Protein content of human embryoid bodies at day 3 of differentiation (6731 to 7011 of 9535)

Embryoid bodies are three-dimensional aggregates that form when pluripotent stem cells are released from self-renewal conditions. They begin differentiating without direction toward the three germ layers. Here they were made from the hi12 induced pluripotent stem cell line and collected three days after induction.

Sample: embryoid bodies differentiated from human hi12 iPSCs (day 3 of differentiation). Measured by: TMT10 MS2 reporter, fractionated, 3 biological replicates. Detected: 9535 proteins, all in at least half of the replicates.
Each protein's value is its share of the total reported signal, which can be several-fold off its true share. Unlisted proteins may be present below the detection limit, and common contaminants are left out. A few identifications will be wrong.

rank,gene,abundance (ppm),found_in
6731,MAN2C1,17,3/3
6732,PAIP2,17,3/3
6733,EIF1B,17,3/3
6734,C16orf87,17,3/3
6735,PREX2,17,3/3
6736,ZER1,17,3/3
6737,CNPY4,16,3/3
6738,RC3H2,16,3/3
6739,TCN2,16,3/3
6740,GTF3C6,16,3/3
6741,PCSK5,16,3/3
6742,ORM1,16,3/3
6743,NOL12,16,3/3
6744,TP53,16,3/3
6745,PLAAT3,16,3/3
6746,ZC3H6,16,3/3
6747,BBS4,16,3/3
6748,PRKAA2,16,3/3
6749,AMZ2,16,3/3
6750,FRMD5,16,3/3
6751,APBA3,16,3/3
6752,STK11,16,3/3
6753,MMAB,16,3/3
6754,CLK3,16,3/3
6755,DIS3L,16,3/3
6756,SPPL2A,16,3/3
6757,C1RL,16,3/3
6758,ESPN,16,3/3
6759,PLEKHA8,16,3/3
6760,HSPBAP1,16,3/3
6761,SMURF2,16,3/3
6762,ZNF625,16,3/3
6763,PHAF1,16,3/3
6764,YBX2,16,3/3
6765,ENTR1,16,3/3
6766,PRUNE2,16,3/3
6767,RIMKLB,16,3/3
6768,LRRC20,16,3/3
6769,ZDBF2,16,3/3
6770,DENND6A,16,3/3
6771,CMTM3,16,3/3
6772,FADS3,16,3/3
6773,PTPMT1,16,3/3
6774,SESN3,16,3/3
6775,CENPT,16,3/3
6776,AKIRIN1,16,3/3
6777,MTG2,16,3/3
6778,TEPSIN,16,3/3
6779,PLA2G12A,16,2/3
6780,LRR1,16,3/3
6781,SPNS1,16,3/3
6782,UGCG,16,3/3
6783,SAP30L,16,3/3
6784,ARHGEF39,16,3/3
6785,MT1E,16,3/3
6786,YIPF4,16,3/3
6787,TMEM39A,16,3/3
6788,MINDY2,16,3/3
6789,NLGN3,16,3/3
6790,CAPN15,16,3/3
6791,ELOVL4,16,3/3
6792,PPFIA3,16,3/3
6793,LDAF1,16,3/3
6794,DDHD2,16,3/3
6795,IFT22,16,3/3
6796,EDNRB,16,3/3
6797,ZNF691,16,3/3
6798,RHBDD1,16,3/3
6799,UBAC1,16,3/3
6800,PPP3CB,16,3/3
6801,FOXI3/FOXI2/FOXI1,16,3/3
6802,LIN7A,16,3/3
6803,DFFB,16,3/3
6804,CCDC102A,16,3/3
6805,LRATD2,16,3/3
6806,MCF2L,16,3/3
6807,DPP8,16,3/3
6808,ALG8,16,3/3
6809,TNRC18,16,3/3
6810,SSH2,16,3/3
6811,IFI16,16,3/3
6812,S100A6,16,3/3
6813,SEMA3A,16,3/3
6814,ZNF445,16,3/3
6815,LARP6,16,3/3
6816,MLX,16,3/3
6817,VANGL1,16,3/3
6818,TEX30,16,3/3
6819,PTGR2,16,3/3
6820,CCDC28A,16,3/3
6821,DTNB,16,3/3
6822,ANTXR1,16,3/3
6823,SRR,16,3/3
6824,AKTIP,16,3/3
6825,CORO2B,16,3/3
6826,EPHA4,16,3/3
6827,TBC1D31,16,3/3
6828,ASF1B,16,3/3
6829,ZNF652,16,3/3
6830,ST6GALNAC3,16,3/3
6831,DNAJA4,16,3/3
6832,ABL2,16,3/3
6833,MIEF2,16,3/3
6834,MRNIP,16,3/3
6835,ZFP82,16,3/3
6836,ZBTB44,16,3/3
6837,SOX11,16,3/3
6838,OTULINL,16,3/3
6839,BLOC1S5,16,3/3
6840,ADGRA3,16,3/3
6841,TXNDC15,16,3/3
6842,GFOD2,16,3/3
6843,TNFRSF10B,16,3/3
6844,MITD1,16,3/3
6845,MAF1,16,3/3
6846,BRF1,16,3/3
6847,MBIP,16,3/3
6848,CDK10,16,3/3
6849,APH1A,16,3/3
6850,VGLL4,16,3/3
6851,ROGDI,16,3/3
6852,MBTPS1,15,3/3
6853,ODF2L,15,3/3
6854,RABAC1,15,3/3
6855,MED13,15,3/3
6856,SLC7A6OS,15,3/3
6857,NACC2,15,3/3
6858,YIF1B,15,3/3
6859,SAT2,15,3/3
6860,GJC1,15,3/3
6861,SLC7A2,15,3/3
6862,PPIC,15,3/3
6863,TAF9B,15,3/3
6864,ZFTRAF1,15,3/3
6865,ARHGEF26,15,3/3
6866,DOP1A,15,3/3
6867,PRSS23,15,3/3
6868,THBS4,15,3/3
6869,FYN,15,3/3
6870,ZNF551,15,3/3
6871,FXN,15,3/3
6872,LNX2,15,3/3
6873,ATXN7L3B,15,3/3
6874,ZNF544,15,3/3
6875,PPRC1,15,3/3
6876,DOP1B,15,3/3
6877,NACAD,15,3/3
6878,NEIL2,15,3/3
6879,TAF1A,15,3/3
6880,THBS2,15,3/3
6881,GPR143,15,3/3
6882,RFTN1,15,3/3
6883,CYLD,15,3/3
6884,SESN2,15,3/3
6885,DES,15,3/3
6886,KAT5,15,3/3
6887,FBXW8,15,3/3
6888,MAST1,15,3/3
6889,PLCL2,15,3/3
6890,STEAP3,15,3/3
6891,PDE6D,15,3/3
6892,TSPAN4,15,3/3
6893,HVCN1,15,3/3
6894,ITGB1BP1,15,3/3
6895,TSC22D2,15,3/3
6896,PCGF3,15,3/3
6897,FKBP1B,15,3/3
6898,LRP4,15,3/3
6899,SNX19,15,3/3
6900,PAFAH2,15,3/3
6901,TMEM38B,15,3/3
6902,COL4A1,15,3/3
6903,DTWD1,15,3/3
6904,STC1,15,3/3
6905,MEST,15,3/3
6906,NDRG4,15,3/3
6907,TUBA8,15,3/3
6908,ZNF496,15,3/3
6909,ZNF808,15,3/3
6910,SCAI,15,3/3
6911,KIZ,15,3/3
6912,ZNF613,15,3/3
6913,COBLL1,15,3/3
6914,TRDMT1,15,3/3
6915,SETD1B,15,3/3
6916,SPOCK2,15,3/3
6917,BORCS7,15,3/3
6918,DGCR2,15,3/3
6919,FBXO42,15,3/3
6920,PLXND1,15,3/3
6921,PDPN,15,3/3
6922,FRMD4A,15,3/3
6923,CYGB,15,3/3
6924,MARK4,15,3/3
6925,CRIPTO/CRIPTO3,15,3/3
6926,CHST6/CHST5,15,3/3
6927,MFHAS1,15,3/3
6928,DPP4,15,3/3
6929,POP5,15,3/3
6930,CAMK4,15,3/3
6931,KRIT1,15,3/3
6932,SPON1,15,3/3
6933,MYL9,15,3/3
6934,MOCS2,15,3/3
6935,TTC7B,15,3/3
6936,TMEM68,15,3/3
6937,MEGF10,15,3/3
6938,KHDRBS2,15,3/3
6939,MBOAT1,15,3/3
6940,MNT,15,3/3
6941,RUNDC1,15,3/3
6942,CEP63,15,3/3
6943,STBD1,15,3/3
6944,NDOR1,15,3/3
6945,ZBTB33,15,3/3
6946,MEGF8,15,3/3
6947,DESI2,15,3/3
6948,LIN9,15,3/3
6949,RTKN2,15,3/3
6950,CERS1,15,3/3
6951,ZNF787,15,3/3
6952,TRMT12,15,3/3
6953,PNPLA2,15,3/3
6954,MAD2L1BP,15,3/3
6955,ABITRAM,15,3/3
6956,UTY,15,3/3
6957,ZNF414,15,3/3
6958,CBR3,14,3/3
6959,FAS,14,3/3
6960,ARL4C,14,3/3
6961,ENPP4,14,3/3
6962,SYN3,14,3/3
6963,PCDHGA10/PCDHGA5/PCDHGA2/…,14,3/3
6964,HID1,14,3/3
6965,PAMR1,14,3/3
6966,TUSC3,14,3/3
6967,LAMP2,14,3/3
6968,ASB6,14,3/3
6969,PRKCH,14,3/3
6970,YIPF5,14,3/3
6971,LPCAT2,14,3/3
6972,H7C417,14,3/3
6973,PFKFB4,14,3/3
6974,WDTC1,14,3/3
6975,ZCCHC10,14,2/3
6976,TSPAN13,14,3/3
6977,KCTD1,14,3/3
6978,USF1,14,3/3
6979,KIAA0753,14,3/3
6980,SCLT1,14,3/3
6981,MPC2,14,3/3
6982,CTIF,14,3/3
6983,SFXN2,14,3/3
6984,MANBAL,14,3/3
6985,SF3B5,14,3/3
6986,CHGA,14,3/3
6987,B4GAT1,14,3/3
6988,OVCA2,14,3/3
6989,ZDHHC7,14,3/3
6990,ZNF148,14,3/3
6991,DCX,14,3/3
6992,ZNF639,14,3/3
6993,MARVELD3,14,3/3
6994,RMI2,14,3/3
6995,NDUFB1,14,3/3
6996,UBE2B,14,3/3
6997,LSM3,14,3/3
6998,FAM120C,14,3/3
6999,WDR20,14,3/3
7000,ADAT2,14,3/3
7001,CENATAC,14,3/3
7002,MSL3B,14,3/3
7003,SGPP1,14,3/3
7004,AMOTL2,14,3/3
7005,FGGY,14,3/3
7006,ALDH1L2,14,3/3
7007,MARF1,14,3/3
7008,BAP1,14,3/3
7009,PLA2G4A,14,3/3
7010,CARD19,14,3/3
7011,MUTYH,14,3/3